Homo sapiens PAX6 (Paired box protein Pax-6)

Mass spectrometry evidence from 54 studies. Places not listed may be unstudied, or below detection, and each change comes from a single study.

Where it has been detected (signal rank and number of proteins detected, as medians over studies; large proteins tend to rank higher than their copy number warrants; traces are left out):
Merkel cell carcinoma xenograft tumor (Homo sapiens with Mus musculus)  #1900 of 11000 (1 study)
double-positive cells  #1800 of 5800 (1 study)
neural progenitor cells  #2100 of 7300 (3 studies, 1600 to 2900)
neurons  #2000 of 5800 (1 study)
ventricular zone  #1400 of 2600 (1 study)
pancreatic islets  #2300 of 6900 (1 study)
WaGa cells (Homo sapiens with Merkel cell polyomavirus)  #1800 of 4200 (1 study)
telencephalic organoids  #2500 of 5900 (1 study)
neural stem cells  #3000 of 8400 (2 studies, 1900 to 4200)
medulloblastoma  #3000 of 7700 (2 studies, 2500 to 3500)
cerebral organoids  #3300 of 7200 (4 studies, 2000 to 4100)
medulloblastoma tumor  #3600 of 8300 (1 study)
anterior lens capsule  #2900 of 5500 (1 study)
HEK293 Flp-In cells  #3800 of 8400 (1 study)
stem cell-derived islets  #3000 of 4700 (1 study)
iPSC-derived neuronal cells  #4300 of 7600 (1 study)
T-REx-293 cells  #4700 of 8900 (1 study)
SEM cells  #4500 of 8100 (1 study)
SK-MEL-147 cells  #4700 of 8000 (1 study)
HEK293 cells  #4800 of 8100 (9 studies, middle half 4800 to 5100)
glioblastoma cells  #4700 of 7200 (1 study)
pancreatic neuroendocrine neoplasm  #4700 of 7000 (1 study)
embryoid bodies  #4700 of 7200 (1 study)
ARPE-19 cells  #5300 of 8300 (1 study)
BT-20 cells  #5300 of 8100 (1 study)
HEK293T cells  #5600 of 8500 (4 studies, 3100 to 7000)
LS1034 cells  #5400 of 7900 (1 study)
KYSE-270 cells  #5700 of 8300 (1 study)
COR-L24 cells  #5800 of 8500 (1 study)

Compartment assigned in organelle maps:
nucleus, including speckles  U251 cells
nucleus  HEK293 cells

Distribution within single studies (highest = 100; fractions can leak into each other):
BT-549 cells 100, HCC70 cells 84, HCC1937 cells 68, HCC1187 cells 50, down to LCC2 cells 23
BT-20 cells 100, CAL-51 cells 79, SUM149PT cells 61, HCC1143 cells 59, down to MCF7 cells 35
HCC1599 cells 100, HCC2157 cells 39, HCC1937 cells 36, BT-549 cells 36, down to SUM185PE cells 19
embryoid bodies 100, foreskin fibroblasts 28, embryonic stem cells 20
SEM cells 100, MOLT-4 cells 90, KARPAS-45 cells 78, MHH-CALL-2 cells 68, down to PEER cells 5
fractions of neural stem cells: nucleus 100, whole 28, cytosol 5

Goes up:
10-week cortical organoids differentiated from human induced pluripotent stem cells vs human induced pluripotent stem cells (UCLiOO017-A-1 line) | cortical organoids (IDMA medium) vs undifferentiated iPSCs | quantified only in IDMA organoid (n=3)
10-week cortical organoids differentiated from human induced pluripotent stem cells vs human induced pluripotent stem cells (UCLiOO017-A-1 line) | cortical organoids (BrainPhys medium) vs undifferentiated iPSCs | quantified only in BrainPhys organoid (n=3)
embryoid bodies differentiated from human hi12 iPSCs vs human hi12 induced pluripotent stem cells | embryoid bodies vs iPSCs | 13x (n=3)
embryoid bodies differentiated from human H9 embryonic stem cells vs human H9 embryonic stem cells | embryoid body differentiation vs undifferentiated stem cells | 4.8x (n=3)
human HEK293T cells | chronic heat stress 39 °C for 1 day vs 37 °C, wild type | 1.7x (n=3)
human Ff-I01 iPSCs differentiated into hepatocyte-like cells in 2D culture | day 7 of differentiation vs day 0 iPSCs | 4.7x (n=3)
human Ff-I01 iPSCs differentiated into hepatocyte-like cells in 2D culture | day 9 of differentiation vs day 0 iPSCs | 5.5x (n=3)
human Ff-I01 iPSCs differentiated into hepatocyte-like cells in 2D culture | day 11 of differentiation vs day 0 iPSCs | 1.6x (n=3)
human ReNcell neural stem cells differentiated into neurons | day 3 vs day 0 of neuronal induction, 2D culture | 2.1x (n=2)
human ReNcell neural stem cells differentiated into neurons | day 8 vs day 0 of neuronal induction, 2D culture | 1.4x (n=2)
human ReNcell neural stem cells differentiated into neurons | day 3 vs day 0 of neuronal induction, 3D culture | 1.8x (n=2)
human induced pluripotent stem cell-derived retinal pigment epithelium monolayers | 48 h after enzymatic dissociation vs undissociated monolayer | 1.3x (n=3)
human pluripotent stem cells differentiating into cerebral organoids | 1 day vs 0 min of differentiation | 1.6x (n=4)
human pluripotent stem cells differentiating into cerebral organoids | 4 days vs 0 min of differentiation | 3.4x (n=4)
human pluripotent stem cells differentiating into cerebral organoids | 8 days vs 0 min of differentiation | 4.4x (n=4)

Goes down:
human HEK293 wild-type cells | hypoxia (1% O2, 1 week) vs normoxia (21% O2) | 1.5x (n=3)
human HEK293T cells | MLN4924 vs DMSO in cysteine-free medium | 1.5x (n=4)
intact dorsal forebrain-enriched telencephalic organoids grown from human H9 embryonic stem cells | day 90 vs day 60 | 1.4x (n=3)

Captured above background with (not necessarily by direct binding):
streptavidin pull-downs of biotinylated proteins from human HEK293T cells | N-terminal BirA-PAX3-FOXO1 proximity labelling vs BirA alone | quantified only in N-BirA PAX3-FOXO1 (n=4)

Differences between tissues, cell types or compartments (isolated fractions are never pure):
human neural stem cells | nucleus vs whole cell input | 3.4x higher (n=4)
human neural stem cells | nucleus vs cytosol | 18x higher (n=4)
Homo sapiens | hSYN1::dTomato+ neurons vs SOX2::EGFP+ progenitors at day 60 | 2.9x lower (n=3)
Homo sapiens | hSYN1::dTomato+ neurons vs SOX2::EGFP+ progenitors at day 90 | 2.6x lower (n=3)
Homo sapiens | hSYN1::dTomato+ neurons vs SOX2::EGFP+ progenitors at day 120 | 2.2x lower (n=3)